Upstream-binding protein 1 (UBP1), Homo sapiens

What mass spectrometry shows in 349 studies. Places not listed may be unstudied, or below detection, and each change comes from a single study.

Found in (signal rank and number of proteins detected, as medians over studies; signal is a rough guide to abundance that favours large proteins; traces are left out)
- adipose-derived stem cells; rank 440 of 3100 (1 study)
- MEG-01 cells; rank 1400 of 7400 (1 study)
- OV231 cells; rank 1500 of 7200 (1 study)
- THP-1 macrophages (Homo sapiens with Vaccinia virus); rank 1800 of 7200 (1 study)
- NLF cells; rank 1500 of 3600 (1 study)
- THP-1 macrophages; rank 2000 of 5100 (2 studies, 1700 to 2200)
- MelJuSo cells; rank 2200 of 6700 (1 study)
- prostate cancer organoids; rank 2400 of 7100 (1 study)
- PEO1 cells; rank 2300 of 6300 (1 study)
- SK-N-BE(2) cells; rank 2600 of 7600 (1 study)
- thoracic aorta; rank 2400 of 6800 (1 study)
- HFFF-TERT fibroblasts (Homo sapiens with human cytomegalovirus); rank 2300 of 5800 (1 study)
- endothelial colony forming cells; rank 2800 of 8300 (1 study)
- OV81.2 cells; rank 2600 of 7200 (1 study)
- SK-BR-3 cells; rank 2300 of 5600 (1 study)
- BT40 cells; rank 2200 of 4600 (1 study)
- lung microvascular endothelial cells; rank 2200 of 4600 (1 study)
- HAP1 cells; rank 2700 of 7100 (11 studies, middle half 2400 to 3400)
- colon cancer cells; rank 2500 of 6100 (1 study)
- MV4-11 cells; rank 2700 of 7000 (4 studies, 2300 to 3800)
- prostate cancer cells; rank 3300 of 9600 (1 study)
- stem cell-derived islets; rank 2300 of 4700 (1 study)
- TIG-3 cells; rank 2800 of 6700 (1 study)
- soleus muscle; rank 2600 of 5800 (1 study)
- 1321N1 cells; rank 3600 of 11000 (1 study)
- PC-3 cells; rank 3000 of 7500 (3 studies, 2900 to 3800)
- MDA-MB-231-LM2 cells; rank 2700 of 5600 (1 study)
- LS180 cells; rank 3700 of 11000 (1 study)
- colon organoids; rank 3100 of 7500 (1 study)
- LS1034 cells; rank 3200 of 7900 (1 study)
- iPSC-derived neurons; rank 3300 of 8200 (2 studies, 2600 to 3900)
- skin fibroblasts; rank 2700 of 5700 (3 studies, 1900 to 3600)
- A549 cells (Homo sapiens with Influenza A virus); rank 3400 of 8600 (3 studies, 3300 to 4600)
- SW480 cells; rank 3300 of 7900 (5 studies, 2400 to 5500)
- IMR-90 cells; rank 3200 of 7500 (1 study)
- U-87 MG cells; rank 3300 of 7900 (2 studies, 3200 to 3400)
- mesenchymal stem cells; rank 2700 of 5100 (2 studies, 1400 to 4000)
- HT-1080 cells; rank 3100 of 6600 (4 studies, 1700 to 5000)
- A549-ACE2 cells (Homo sapiens with Severe acute respiratory syndrome-related coronavirus); rank 2900 of 5700 (1 study)
- NCI-H929 cells; rank 3500 of 8500 (1 study)
- T47D cells; rank 2900 of 5600 (1 study)
- bone marrow stromal stem cells; rank 2400 of 3700 (1 study)
- MDA-MB-468 cells; rank 3500 of 8200 (2 studies, 2500 to 4600)
- Ramos cells; rank 2900 of 5500 (4 studies, 2700 to 3700)
- SNU-C5 cells (Homo sapiens with Escherichia coli); rank 3700 of 9100 (1 study)
- NCI-H660 cells; rank 3800 of 9500 (1 study)
- KM12 cells; rank 2600 of 4300 (1 study)
- MOLT-16 cells; rank 2300 of 3400 (1 study)
- JJN-3 cells; rank 3700 of 8400 (1 study)
- A549-ACE2 cells (Homo sapiens with Severe acute respiratory syndrome coronavirus 2); rank 3100 of 6000 (2 studies, 3000 to 3300)
- K562 cells; rank 3400 of 6900 (16 studies, middle half 2900 to 4200)
- colon; rank 2800 of 4800 (1 study)
- SW620 cells; rank 3400 of 6800 (3 studies, 3200 to 4200)
- HMy2.C1R cells; rank 3600 of 7700 (1 study)
- OVCAR-3 cells; rank 3800 of 8700 (2 studies, 2600 to 5000)
- MCF-7 cells; rank 3500 of 7300 (7 studies, 2600 to 5100)
- SNU-C5 cells; rank 3700 of 8000 (1 study)
- A375R cells; rank 3100 of 5600 (1 study)
- cerebral organoids; rank 3100 of 5800 (2 studies, 2900 to 3400)
- iPSC-derived endothelial cells; rank 3400 of 6700 (1 study)
- intermediate monocytes; rank 2600 of 4100 (1 study)
- GAMG cells; rank 3500 of 7000 (2 studies, 3400 to 3500)
- HepG2 cells; rank 3700 of 8000 (10 studies, middle half 3400 to 4500)
- A2780 cells; rank 3600 of 7600 (2 studies, 3500 to 3800)
- SUM159PT cells; rank 3100 of 5600 (3 studies, 2600 to 3600)
- HEK293T cells; rank 3600 of 7300 (13 studies, middle half 3200 to 3700)
- U937 cells; rank 3500 of 6800 (2 studies, 3400 to 3600)
- NT2-D1 cells; rank 3000 of 4800 (1 study)
- iPSC-derived macrophages; rank 3600 of 7200 (2 studies)
- HL-60 cells; rank 3100 of 5400 (3 studies, 2200 to 3700)
- cancer-associated fibroblasts; rank 3500 of 6700 (2 studies, 3200 to 3800)
- coronary artery endothelial cells; rank 3000 of 4800 (2 studies, 2900 to 3000)
- A549-ACE2 cells; rank 3300 of 6000 (2 studies)
- CD4+ T cells; rank 3800 of 7700 (2 studies, 3700 to 3800)
- hTERT RPE-1 cells; rank 3800 of 7800 (2 studies, 3500 to 4100)
- iPSC-derived dopaminergic neurons; rank 4000 of 8800 (1 study)
- keratinocytes; rank 2800 of 4300 (1 study)
- NALM-6 cells; rank 3900 of 8100 (1 study)
- lentoid bodies; rank 4000 of 8700 (1 study)
- placenta barrier model; rank 3600 of 7000 (1 study)
- bronchial epithelial cells; rank 3200 of 5500 (1 study)
- liver; rank 3700 of 7000 (3 studies, 3500 to 4500)
- BT-474 cells; rank 3800 of 7700 (2 studies, 2600 to 5100)
- RKO cells; rank 3800 of 7400 (1 study)
- KM12C cells; rank 3600 of 6800 (1 study)
- bronchial epithelial cells (Homo sapiens with Severe acute respiratory syndrome-related coronavirus); rank 3200 of 5400 (1 study)
- SW1463 cells; rank 4100 of 8600 (1 study)
- EA.hy926 cells; rank 3900 of 7900 (2 studies, 3700 to 4200)
- Flp-In 293 cells; rank 3900 of 7700 (1 study)
- Ishikawa cells; rank 3700 of 6800 (1 study)
- bone marrow mesenchymal stem cells; rank 3700 of 7100 (1 study)
- JeKo-1 cells; rank 3300 of 5500 (1 study)
- skin organoid epidermis; rank 3800 of 7100 (1 study)
- T-ALL cells; rank 3900 of 7500 (1 study)
- fibroblasts (Homo sapiens with human cytomegalovirus); rank 3600 of 6600 (1 study)
- cancer cell lines; rank 3700 of 6900 (2 studies, 3500 to 4000)
- peripheral blood leukemia cells; rank 3400 of 5600 (1 study)
- giant cell tumor of bone cells; rank 3800 of 7000 (1 study)
- Caco-2 cells (Homo sapiens with Severe acute respiratory syndrome coronavirus 2); rank 3200 of 4900 (1 study)
- Hs 578T cells; rank 3400 of 5800 (1 study)
- MIA PaCa-2 cells; rank 3700 of 6800 (5 studies, 3000 to 4500)
- HMC3 cells; rank 4100 of 8100 (2 studies, 3600 to 4600)
- embryonic stem cells; rank 4400 of 9300 (2 studies, 4100 to 4700)
- H460 cells; rank 3700 of 6500 (1 study)
- U1 cells (Homo sapiens with Human immunodeficiency virus 1); rank 3700 of 6400 (1 study)
- DLD-1 cells; rank 4000 of 7800 (4 studies, 1700 to 4400)
- DAOY cells; rank 3800 of 7000 (1 study)
- LM2 cells; rank 3900 of 7400 (1 study)
- SCaBER cells; rank 3400 of 5400 (1 study)
- fibroblasts; rank 3600 of 6000 (2 studies, 2200 to 5000)
- QBI-293 cells; rank 3900 of 7000 (1 study)
- breast tumor; rank 3200 of 4900 (1 study)
- bronchial epithelial cells (Homo sapiens with Severe acute respiratory syndrome coronavirus 2); rank 3400 of 5400 (1 study)
- Huh7 cells; rank 4000 of 7600 (7 studies, 3400 to 4800)
- melanoma cells; rank 4000 of 7400 (1 study)
- U2OS cells; rank 4000 of 7400 (9 studies, middle half 3800 to 4200)
- A549 cells; rank 4000 of 7400 (11 studies, middle half 3500 to 4600)
- SH-SY5Y cells; rank 4400 of 8900 (6 studies, 3900 to 6300)
- iPSC-derived midbrain progenitor cells; rank 3800 of 6700 (1 study)
- colon goblet cells; rank 3800 of 6800 (1 study)
- SNU-423 cells; rank 3800 of 6600 (1 study)
- cervical squamous cell carcinoma cells; rank 3700 of 6300 (1 study)
- SK-MEL-28 cells; rank 4900 of 11000 (1 study)
- KM12L4a cells; rank 3500 of 5600 (1 study)
- SK-N-BE(2)-C cells; rank 3200 of 4700 (1 study)
- KBM-7 cells; rank 4100 of 7500 (1 study)
- CD4+CCR6+ T cells; rank 3300 of 5000 (1 study)
- HFFF2 cells; rank 3900 of 6700 (1 study)
- MRC-5 cells; rank 3600 of 5900 (1 study)
- MRC-5 cells (Homo sapiens with Simian adenovirus Y25 with Severe acute respiratory syndrome coronavirus 2); rank 3600 of 5900 (1 study)
- HPNE cells; rank 3300 of 4900 (1 study)
- D283 Med cells; rank 4600 of 9600 (1 study)
- glioma stem cells; rank 4400 of 8500 (2 studies, 3800 to 5000)
- T-REx-293 cells; rank 4500 of 8900 (1 study)
- cholangiocytes; rank 4200 of 7500 (1 study)
- patient-derived tumoroids; rank 3900 of 6600 (1 study)
- A375 cells; rank 4100 of 7100 (6 studies, 2000 to 5700)
- iPSC-derived cardiomyocytes; rank 3900 of 6400 (4 studies, 3200 to 5600)
- osteoblasts; rank 4100 of 7100 (1 study)
- iPSC-derived cardiac cells; rank 4100 of 6800 (1 study)
- TEX cells; rank 4000 of 6800 (1 study)
- CD34+ hematopoietic stem/progenitor cells; rank 4100 of 7000 (1 study)
- osteosarcoma cells; rank 4100 of 7100 (1 study)
- HT-29 cells; rank 4700 of 9100 (3 studies, 3600 to 5100)
- NCI-H1975 cells; rank 4400 of 7900 (1 study)
- MM.1S cells; rank 4100 of 6900 (2 studies, 4000 to 4200)
- 293T cells (Homo sapiens with Severe acute respiratory syndrome coronavirus 2); rank 4300 of 7600 (1 study)
- Panc-1 cells; rank 4400 of 7800 (3 studies, 3000 to 5900)
- 293T cells; rank 4300 of 7600 (1 study)
- NB1 cells; rank 4500 of 8300 (2 studies)
- THP-1 cells; rank 3900 of 6200 (5 studies, 2200 to 4500)
- A549 cells (Homo sapiens with Simian adenovirus Y25 with Severe acute respiratory syndrome coronavirus 2); rank 4000 of 6400 (1 study)
- N/TERT-1 keratinocytes; rank 4100 of 6900 (1 study)
- naive T cells; rank 3700 of 5400 (1 study)
- iPSC-derived astrocytes; rank 4100 of 6900 (2 studies, 3400 to 4900)
- HCT116 cells; rank 4100 of 6700 (11 studies, middle half 3700 to 4300)
- HUVEC; rank 4300 of 7300 (4 studies, 2300 to 5200)
- MDA-MB-231 cells; rank 4100 of 6600 (7 studies, 1900 to 5700)
- pluripotent stem cells; rank 3800 of 5600 (1 study)
- KM12SM cells; rank 4100 of 6700 (1 study)
- Huh7 cells (Homo sapiens with Severe acute respiratory syndrome coronavirus 2); rank 4400 of 7600 (1 study)
- hepatic stellate cells; rank 4000 of 6400 (1 study)
- embryoid bodies; rank 4800 of 9000 (1 study)
- colorectal cancer organoids; rank 4000 of 6300 (2 studies, 3600 to 4400)
- VCaP cells; rank 4200 of 7100 (1 study)
- HFFF-TERT fibroblasts (Homo sapiens with Human betaherpesvirus 5); rank 4200 of 7000 (2 studies, 3800 to 4700)
- left atrium; rank 3700 of 5300 (1 study)
- iPSC-derived microglia; rank 4100 of 6500 (1 study)
- colorectal tumor; rank 5100 of 10000 (1 study)
- RC-K8 cells; rank 4500 of 7800 (1 study)
- trophectoderm-like cells; rank 4800 of 8600 (1 study)
- H1299 cells; rank 4400 of 7500 (2 studies, 3500 to 5400)
- monocyte-derived macrophages; rank 3900 of 5800 (1 study)
- OPM-2 cells; rank 4600 of 8100 (1 study)
- dermal microvascular endothelial cells; rank 4200 of 6700 (2 studies, 4100 to 4300)
- glioblastoma cells; rank 4400 of 7200 (3 studies, 3100 to 4500)
- WM239A cells; rank 4400 of 7200 (1 study)
- OCI-Ly1 cells; rank 4600 of 7900 (1 study)
- pancreatic cancer cells; rank 4100 of 6300 (1 study)
- MCF10A cells; rank 4400 of 7400 (3 studies, 2600 to 4700)
- PSN1 cells; rank 4900 of 8900 (1 study)
- dermal fibroblasts; rank 4100 of 6200 (4 studies, 3900 to 4900)
- HaCaT cells; rank 4900 of 9000 (2 studies, 4300 to 5500)
- foreskin fibroblasts; rank 4900 of 9000 (1 study)
- LNCaP cells; rank 4200 of 6500 (4 studies, 3800 to 4600)
- medulloblastoma; rank 4600 of 7700 (2 studies, 3500 to 5700)
- jejunal mucosa; rank 4200 of 6400 (1 study)
- choroid plexus organoids; rank 4200 of 6300 (1 study)
- LP-1 cells; rank 4800 of 8100 (1 study)
- peripheral blood mononuclear cells; rank 4100 of 5900 (1 study)
- BE(2)-C cells; rank 4600 of 7400 (1 study)
- cultured cancer cells; rank 4800 of 8300 (1 study)
- Hep3B2.1-7 cells; rank 4300 of 6600 (1 study)
- Huh7 cells (Homo sapiens with SARS coronavirus); rank 4300 of 6500 (1 study)
- NCI-H292 cells; rank 4100 of 6000 (1 study)
- induced pluripotent stem cells; rank 4800 of 7900 (9 studies, middle half 4000 to 5000)
- cardiac organoids; rank 4400 of 6600 (1 study)
- jejunal enteroids; rank 4500 of 6700 (1 study)
- SK-MEL-147 cells; rank 4900 of 8000 (1 study)
- HEK293 cells; rank 4800 of 7700 (15 studies, middle half 3500 to 5100)
- ovarian tumor; rank 5000 of 8100 (2 studies, 4600 to 5300)
- mobilized peripheral blood CD34+ cells; rank 5000 of 8300 (1 study)
- skin tumor; rank 4500 of 6500 (1 study)
- HFFF2 cells (Homo sapiens with Human betaherpesvirus 5); rank 4600 of 6800 (1 study)
- U251 cells; rank 4500 of 6600 (2 studies, 3800 to 5300)
- liver sinusoidal endothelial cells; rank 4600 of 6800 (1 study)
- BJ-5ta cells; rank 4500 of 6400 (1 study)
- hESC-derived organoids; rank 4700 of 7200 (1 study)
- cultured breast cell line; rank 4700 of 6900 (1 study)
- aortic endothelial cells; rank 5200 of 8600 (1 study)
- articular chondrocytes; rank 4800 of 7200 (1 study)
- lymphoma cell lines; rank 5400 of 9100 (1 study)
- cardiac endothelial cells; rank 5200 of 8400 (1 study)
- LPS141 cells; rank 4600 of 6600 (1 study)
- induced neurons; rank 4900 of 7600 (3 studies, 2200 to 6100)
- brain endothelial cells; rank 5300 of 8500 (1 study)
- exocrine pancreas; rank 4700 of 6700 (1 study)
- COR-L24 cells; rank 5300 of 8500 (1 study)
- iPSC-derived astrocytes (Homo sapiens with JC polyomavirus); rank 5000 of 7600 (1 study)
- 1BR3-hTERT cells; rank 5000 of 7400 (1 study)
- blood outgrowth endothelial cells; rank 5300 of 8300 (1 study)
- liver endothelial cells; rank 5400 of 8400 (1 study)
- fibroblasts (Homo sapiens with Murine respirovirus); rank 5000 of 7300 (1 study)
- Merkel cell carcinoma xenograft tumor (Homo sapiens with Mus musculus); rank 6100 of 11000 (1 study)
- kidney endothelial cells; rank 5400 of 8500 (1 study)
- Jurkat cells; rank 5400 of 8400 (3 studies, 4100 to 5600)
- BLM cells; rank 5200 of 7700 (1 study)
- prefrontal cortex; rank 5500 of 8500 (1 study)
- A-498 cells; rank 5200 of 7400 (1 study)
- lung endothelial cells; rank 5500 of 8500 (1 study)
- SK-MEL-2 cells; rank 5500 of 8000 (1 study)
- iPSC-derived neural cells; rank 5600 of 8300 (1 study)
- HEK293 Flp-In cells; rank 5700 of 8400 (1 study)
- Flp-In T-REx 293 cells; rank 5700 of 8300 (1 study)
- medulloblastoma tumor; rank 5800 of 8300 (1 study)
- head and neck squamous cell carcinoma tumor; rank 6300 of 9200 (1 study)

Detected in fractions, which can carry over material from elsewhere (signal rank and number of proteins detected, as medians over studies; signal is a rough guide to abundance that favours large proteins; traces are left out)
- BEAS-2B cells, nucleus; rank 900 of 3600 (1 study)

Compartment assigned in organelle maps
- cytosol, including cytoskeleton (UniProt gives nucleus); HCC827 cells, U251 cells
- chromatin; CFBE41o- cells

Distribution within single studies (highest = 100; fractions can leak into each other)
- SK-BR-3 cells 100, HCC1569 cells 76, BT-549 cells 66, HCC1187 cells 63, down to HCC70 cells 52
- Huh7 cells 100, SNU-387 cells 68, HuH-1 cells 58, HepG2 cells 56, down to PLC/PRF/5 cells 14
- Huh7 cells 100, SNU-387 cells 67, HuH-1 cells 58, HepG2 cells 56, down to PLC/PRF/5 cells 14
- GIN28 cells 100, astrocytes 51, GIN31 cells 39, GIN8 cells 26
- fractions of neural stem cells: nucleus 100, whole 19, cytosol 6

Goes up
- 22Rv1 prostate cancer cells vs benign RWPE-1 cells, both in MEM — human 22Rv1 prostate cancer cells vs human RWPE-1 benign prostate epithelial cells — 2.1x (n=3)
- NS1 G184R vs NS1 G184 virus (F103/M106 background) — human A549 cells — 1.9x (n=6)
- prototypic OROV BeAn infection vs mock — brain organoids derived from human induced pluripotent stem cells — 1.7x (n=3)
- cortical organoids (BrainPhys medium) vs undifferentiated iPSCs — 10-week cortical organoids differentiated from human induced pluripotent stem cells vs human induced pluripotent stem cells (UCLiOO017-A-1 line) — 1.7x (n=3)
- doxycycline-induced EWSR1-FLI1 knockdown vs untreated — human EW-7 Ewing sarcoma cells with doxycycline-inducible EWSR1-FLI1 shRNA — 2.5x (n=3)
- STIL vs FOXJ1-negative epithelium — laser-microdissected epithelial cells from human fallopian tube lesions and high-grade serous carcinoma — 1.6x (n=8)
- narciclasine (24 h) vs DMSO — human HMC3 microglial cells — 1.8x (n=3)
- Torin2 (24 h) vs DMSO — human HMC3 microglial cells — 1.6x (n=3)
- day 4 vs day 0 of neuronal differentiation — H9 human embryonic stem cells differentiating into induced neurons by NGN2 induction — 1.8x (n=2)
- day 6 vs day 0 of neuronal differentiation — H9 human embryonic stem cells differentiating into induced neurons by NGN2 induction — 1.6x (n=2)
- day 8 vs day 0 of neuronal differentiation — H9 human embryonic stem cells differentiating into induced neurons by NGN2 induction — 1.7x (n=2)
- day 10 vs day 0 of neuronal differentiation — H9 human embryonic stem cells differentiating into induced neurons by NGN2 induction — 1.6x (n=2)
- day 12 vs day 0 of neuronal differentiation — H9 human embryonic stem cells differentiating into induced neurons by NGN2 induction — 1.6x (n=2)
- passage 0 vs day 17 of differentiation — human induced pluripotent stem cells differentiated into keratinocytes in culture — 1.7x (n=5)
- day 5 vs day 3 of doxycycline-induced NGN3 differentiation — human NGN3-inducible iPSC-derived neurons (NGN3m line) differentiated in culture — 2.1x (n=3)
- hepatocellular carcinoma tumor vs adjacent non-tumor tissue — liver tissue from patients with hepatocellular carcinoma — 1.6x (n=124)
- MALAT1 knockdown vs negative control — human LM3 hepatocellular carcinoma cells — quantified only in MALAT1 knockdown (n=3)
- LNCaP prostate cancer cells vs benign RWPE-1 cells, both in MEM — human LNCaP prostate cancer cells vs human RWPE-1 benign prostate epithelial cells — 2.1x (n=3)
- co-culture with neural progenitor cells vs spheroids alone — human MCF-7 breast cancer cells FACS-sorted from 3D spheroids — 1.4x (n=4)
- long-term estrogen-deprived (LTED) cells in their own estrogen-free medium vs parental cells in normal medium — human MCF7 breast cancer cells — 1.7x (n=3)
- long-term estrogen deprivation vs parental regular medium — human MCF7 breast cancer cells — 1.9x (n=3)
- PC3 prostate cancer cells vs benign RWPE-1 cells, both in MEM — human PC3 prostate cancer cells vs human RWPE-1 benign prostate epithelial cells — 2x (n=3)
- day 18 vs day 0 of neuronal induction, 2D culture — human ReNcell neural stem cells differentiated into neurons — 1.4x (n=2)

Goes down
- dBET6-resistant vs parental — human A1847 ovarian cancer cells — 2.9x (n=4)
- day 25 vs day 0 of differentiation — human cerebral organoids derived from stem cells — 1.4x (n=4)
- day 43 vs day 0 of differentiation — human cerebral organoids derived from stem cells — 1.6x (n=4)
- day 70 vs day 0 of differentiation — human cerebral organoids derived from stem cells — 1.8x (n=4)
- day 120 vs day 0 of differentiation — human cerebral organoids derived from stem cells — 1.7x (n=4)
- menadione vs untreated — human DU145 prostate cancer cells — 2x (n=4)
- HCMV infection (72 h) vs mock, in wild-type cells — human HFF-1 foreskin fibroblasts — 2.7x (n=4)
- Ngn2-induced neurons (18 days) vs hiPSCs — human hiPSC-derived Ngn2-induced neurons vs human hiPSCs — 3x (n=2)
- day 3 vs day 0 of doxycycline-induced NGN3 differentiation — human NGN3-inducible iPSC-derived neurons (NGN3m line) differentiated in culture — 1.9x (n=3)
- day 17 of differentiation vs day 0 iPSCs — human Ff-I01 iPSCs differentiated into hepatocyte-like cells in 2D culture — 2.4x (n=2)
- day 21 of differentiation vs day 0 iPSCs — human Ff-I01 iPSCs differentiated into hepatocyte-like cells in 2D culture — 2.1x (n=3)
- heat shock (0 h recovery) vs mock shock — NP-40-soluble proteins of human K562 cells — 1.3x (n=3)
- heat shock (1 h recovery) vs mock shock — NP-40-soluble proteins of human K562 cells — 1.3x (n=3)
- heat shock (2 h recovery) vs mock shock — NP-40-soluble proteins of human K562 cells — 1.3x (n=3)
- STAU1 knockdown vs control — human RD embryonal rhabdomyosarcoma cells — 1.6x (n=3)
- retinoic acid then retinoic acid plus TPA in 10% FBS for 6 days vs undifferentiated — human SH-SY5Y neuroblastoma cells — 1.6x (n=3)
- retinoic acid in 3% FBS for 6 days vs undifferentiated — human SH-SY5Y neuroblastoma cells — 3.1x (n=3)
- retinoic acid then retinoic acid plus TPA in 3% FBS for 6 days vs undifferentiated — human SH-SY5Y neuroblastoma cells — 2x (n=3)

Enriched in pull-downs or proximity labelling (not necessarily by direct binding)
- PLPBP co-immunoprecipitation vs control IgG — co-immunoprecipitations from human HEK293 cells — quantified only in PLPBP IP (n=4)
- FAM134B BiCAP pull-down vs control vector pull-down — anti-GFP BiCAP pull-downs from human HEK293T cells co-expressing V1 and V2 constructs — quantified only in FAM134B (n=3)
- VPS72 antibody IP vs GFP antibody IP — native mononucleosome chromatin immunoprecipitates from human HEK293T cells — quantified only in VPS72 IP (n=2)
- Menin-GFP pull-down vs control agarose beads, VTP-50469 treated cells — nuclear extract pull-downs from human MV4-11 cells expressing doxycycline-induced Menin-GFP — quantified only in VTP Menin-GFP (n=3)

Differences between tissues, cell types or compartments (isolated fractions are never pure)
- FOXJ1-positive vs FOXJ1-negative epithelium — laser-microdissected epithelial cells from human fallopian tube lesions and high-grade serous carcinoma — 1.6x lower (n=25)
- nuclear fraction vs cytoplasmic fraction — Homo sapiens HEK293F cells — 1.9x lower (n=4)
- nucleus vs whole cell input — human neural stem cells — 5.2x higher (n=4)
- nucleus vs cytosol — human neural stem cells — 16x higher (n=4)